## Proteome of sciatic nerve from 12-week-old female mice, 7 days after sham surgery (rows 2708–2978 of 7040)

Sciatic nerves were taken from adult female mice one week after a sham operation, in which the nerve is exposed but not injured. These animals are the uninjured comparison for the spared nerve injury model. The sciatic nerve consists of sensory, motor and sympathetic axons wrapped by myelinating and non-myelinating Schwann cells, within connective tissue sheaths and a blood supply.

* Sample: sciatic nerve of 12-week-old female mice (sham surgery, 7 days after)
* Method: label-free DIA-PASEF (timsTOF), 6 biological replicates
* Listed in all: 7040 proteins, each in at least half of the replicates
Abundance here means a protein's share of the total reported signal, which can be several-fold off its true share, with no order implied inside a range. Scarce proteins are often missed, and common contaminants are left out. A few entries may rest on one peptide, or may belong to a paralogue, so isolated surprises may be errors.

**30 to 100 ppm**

| Gene | Protein id |
| --- | --- |
| Aarsd1 | Q3THG9 |
| Abr | Q5SSL4 |
| Abraxas2 | Q3TCJ1 |
| Acin1 | Q9JIX8 |
| Acy1 | Q99JW2 |
| Acy3 | Q91XE4 |
| Adpgk | Q8VDL4 |
| Afdn | Q9QZQ1 |
| Aida | Q8C4Q6 |
| Akt1 | P31750 |
| Amdhd2 | Q8JZV7 |
| Ankrd17 | Q99NH0 |
| App | P12023 |
| Arfgap1 | Q9EPJ9 |
| Arhgap25 | Q8BYW1 |
| Arhgef2 | Q60875 |
| Arhgef7 | Q9ES28 |
| Armc1 | Q9D7A8 |
| Arpc5l | Q9D898 |
| Arsb | P50429 |
| Atad3 | Atad3 |
| Atp1b2 | P14231 |
| Bcl2l13 | P59017 |
| Bicd1/Bicd2 | Q8BR07 |
| Bola2 | Q8BGS2 |
| C8b | Q8BH35 |
| C9 | P06683 |
| Carm1 | Q9WVG6 |
| Cbx5 | Q61686 |
| Ccar2 | Q8VDP4 |
| Ccdc22 | Q9JIG7 |
| Cd2ap | Q9JLQ0 |
| Cdh5 | P55284 |
| Cdkn1b | P46414 |
| Ceacam1 | P31809 |
| Cept1 | Q8BGS7 |
| Cfdp1 | O88271 |
| Chchd6 | Q91VN4 |
| Chd4 | Q6PDQ2 |
| Chmp1b2 | Q9CQD4 |
| Ciapin1 | Q8WTY4 |
| Cirbp | P60824 |
| Clcn2 | Q9R0A1 |
| Cnn1 | Q08091 |
| Cnpy3 | Q9DAU1 |
| Cnpy4 | Q8BQ47 |
| Col2a1 | P28481 |
| Comtd1 | Q8BIG7 |
| Cplx1 | P63040 |
| Cpq | Q9WVJ3 |
| Creld1 | Q91XD7 |
| Cryl1 | Q99KP3 |
| Csprs/Sp100 | Q99388 |
| Ctbs | Q8R242 |
| Ctps1 | P70698 |
| Cul2 | Q9D4H8 |
| Cwc15 | Q9JHS9 |
| Cyth1/Cyth2/Cyth3 | Q9QX11 |
| Dcaf7 | P61963 |
| Dctn6 | Q9WUB4 |
| Ddrgk1 | Q80WW9 |
| Ddx18 | Q8K363 |
| Dguok | Q9QX60 |
| Dhrs7b | Q99J47 |
| Diaph2 | O70566 |
| Diras2 | Q5PR73 |
| Dock1 | Q8BUR4 |
| Dock11/Dock9 | A2AF47 |
| Dysf | Q9ESD7 |
| Ebna1bp2 | Q9D903 |
| Ecpas | Q6PDI5 |
| Elmo2 | Q8BHL5 |
| Elovl1 | Q9JLJ5 |
| Elp3 | Q9CZX0 |
| Emc2 | Q9CRD2 |
| Emc7 | Q9EP72 |
| Emc8 | O70378 |
| Eps15l1 | Q60902 |
| Erbin | Q80TH2 |
| F12 | Q80YC5 |
| Fam162a | Q9D6U8 |
| Fam91a1 | Q3UVG3 |
| Fcn1 | O70165 |
| Fgl2 | P12804 |
| Fkbp7 | O54998 |
| Folr2 | Q05685 |
| Fsd1 | Q7TPM6 |
| Fsd1l | Q8BYN5 |
| Gabpa | Q00422 |
| Galc | P54818 |
| Galnt2 | Q6PB93 |
| Gba1 | P17439 |
| Gbp1/Gbp2 | Q01514 |
| Gbp4/Gbp6/Gbp7 | A4UUI3 |
| Gcn1 | E9PVA8 |
| Gdap1 | O88741 |
| Gdpd1 | Q9CRY7 |
| Gmpr/Gmpr2 | Q9DCZ1 |
| Gmpr2 | Q99L27 |
| Gnb4 | P29387 |
| Gns | Q8BFR4 |
| Gpnmb | Q99P91 |
| Grpel1 | Q99LP6 |
| Guk1 | Q64520 |
| Hcfc1 | Q61191 |
| Hck/Lyn/Src/… | P08103 |
| Hepacam | Q640R3 |
| Hmgb3 | O54879 |
| Hnmt | Q91VF2 |
| Hpcal4/Vsnl1 | Q8BGZ1 |
| Hsdl2 | Q2TPA8 |
| Htra1 | Q9R118 |
| Igfbp6 | P47880 |
| Iigp1 | Q9QZ85 |
| Inmt | P40936 |
| Inpp5a | Q7TNC9 |
| Ints2 | Q80UK8 |
| Ist1 | Q9CX00 |
| Itfg1 | Q99KW9 |
| Itga5 | P11688 |
| Itpr2/Itpr3 | Q9Z329 |
| Jup | Q02257 |
| Kcnab1 | P63143 |
| Kif13a | Q9EQW7 |
| Krtcap2 | Q5RL79 |
| Lancl2 | Q9JJK2 |
| Larp1 | Q6ZQ58 |
| Lemd2 | Q6DVA0 |
| Lmf1 | Q3U3R4 |
| Lpcat2 | Q8BYI6 |
| Lrrfip1/Lrrfip2 | Q3UZ39 |
| Lsm3 | P62311 |
| Luzp1 | Q8R4U7 |
| Magi1 | Q6RHR9 |
| Man2b1 | O09159 |
| Man2c1 | Q91W89 |
| Map2 | P20357 |
| Map2k6 | P70236 |
| Mapk14 | P47811 |
| Mbl1 | P39039 |
| Memo1 | Q91VH6 |
| Mettl26 | Q9DCS2 |
| Mfge8 | P21956 |
| Msmo1 | Q9CRA4 |
| Mustn1 | Q99JI1 |
| Mvd | Q99JF5 |
| Mvk | Q9R008 |
| Myo1g | Q5SUA5 |
| Naaa | Q9D7V9 |
| Ncln | Q8VCM8 |
| Ndrg4 | Q8BTG7 |
| Ndufa6 | Q9CQZ5 |
| Nek9 | Q8K1R7 |
| Nfix | P70257 |
| Nhlrc2 | Q8BZW8 |
| Nmi | O35309 |
| Npepl1 | Q6NSR8 |
| Npl | Q9DCJ9 |
| Nrdc | Q8BHG1 |
| Nt5c2 | Q3V1L4 |
| Oas1a | P11928 |
| Ogfr | Q99PG2 |
| Osbpl3 | Q9DBS9 |
| Pacsin3 | Q99JB8 |
| Pald1 | P70261 |
| Paox | Q8C0L6 |
| Parp1 | P11103 |
| Pcp4l1 | Q6W8Q3 |
| Pcsk1n | Q9QXV0 |
| Pdgfrb | P05622 |
| Pgam5 | Q8BX10 |
| Phf5a | P83870 |
| Phospho1 | Q8R2H9 |
| Pi16 | Q9ET66 |
| Pi4ka | E9Q3L2 |
| Pir | Q9D711 |
| Pkn1 | P70268 |
| Plekhf1 | Q3TB82 |
| Plgrkt | Q9D3P8 |
| Plod2 | Q9R0B9 |
| Pnkp | Q9JLV6 |
| Pnpo | Q91XF0 |
| Podn | Q7TQ62 |
| Poglut1 | Q8BYB9 |
| Poldip2 | Q91VA6 |
| Polr2g | P62488 |
| Ppm1g | Q61074 |
| Ppp1r12b | Q8BG95 |
| Ppp2r5a | Q6PD03 |
| Prpf3 | Q922U1 |
| Prpf6 | Q91YR7 |
| Ptges | Q9JM51 |
| Ptp4a1/Ptp4a2 | Q63739 |
| Ptpn1 | P35821 |
| Pyhin1 | Q8BV49 |
| Rab11fip5 | Q8R361 |
| Rab3gap2 | Q8BMG7 |
| Rab4a/Rab4b | P56371 |
| Rabggta | Q9JHK4 |
| Rabif | Q91X96 |
| Rac2 | Q05144 |
| Rae1 | Q8C570 |
| Rai14 | Q9EP71 |
| Rbbp7 | Q60973 |
| Rimkla | Q6PFX8 |
| Ripk1 | Q60855 |
| Ripk3 | Q9QZL0 |
| Rmdn1 | Q9DCV4 |
| Rmdn3 | Q3UJU9 |
| Rnf114 | Q9ET26 |
| Rpl39 | P62892 |
| Sec23b | Q9D662 |
| Sestd1 | Q80UK0 |
| Sf1 | Q64213 |
| Sf3a3 | Q9D554 |
| Slc39a7 | Q31125 |
| Slc9a1 | Q61165 |
| Slmap | Q3URD3 |
| Smarca1/Smarca5 | Q6PGB8 |
| Smarcc1/Smarcc2 | P97496 |
| Smarcc2 | Q6PDG5 |
| Smyd2 | Q8R5A0 |
| Snrpb2 | Q9CQI7 |
| Sorcs1 | Q9JLC4 |
| Srr | Q9QZX7 |
| Stard10 | Q9JMD3 |
| Ston1 | Q8CDJ8 |
| Strip1/Strip2 | Q8C079 |
| Strn | O55106 |
| Stx8 | O88983 |
| Sult4a1 | P63046 |
| Sumo3 | Q9Z172 |
| Syn1 | O88935 |
| Syngr2 | O55101 |
| Tab1 | Q8CF89 |
| Tapbp | Q9R233 |
| Tcof1 | O08784 |
| Them6 | Q80ZW2 |
| Thrap3 | Q569Z6 |
| Thumpd1 | Q99J36 |
| Tia1/Tial1 | P52912 |
| Tmod1 | P49813 |
| Tmx2 | Q9D710 |
| Tnnt3 | Q9QZ47 |
| Top2a/Top2b | Q01320 |
| Tppp2/Tppp3 | Q0P5Y3 |
| Tradd | Q3U0V2 |
| Trappc5 | Q9CQA1 |
| Trim25 | Q61510 |
| Trmt112 | Q9DCG9 |
| Tspo | P50637 |
| Ttc9 | Q3V038 |
| Uba3 | Q8C878 |
| Ube2d3 | P61079 |
| Ube2r2 | Q6ZWZ2 |
| Ube2v2 | Q9D2M8 |
| Ubl4a | P21126 |
| Ubqln1/Ubqln2 | Q8R317 |
| Uchl5 | Q9WUP7 |
| Ufl1 | Q8CCJ3 |
| Usp47 | Q8BY87 |
| Vac14 | Q80WQ2 |
| Vbp1 | P61759 |
| Vps26c | O35075 |
| Vps28 | Q9D1C8 |
| Vrk1 | Q80X41 |
| Vti1b | O88384 |
| Wasl | Q91YD9 |
| Wipi1 | Q8R3E3 |
| Wnk1 | P83741 |
| Xpo5 | Q924C1 |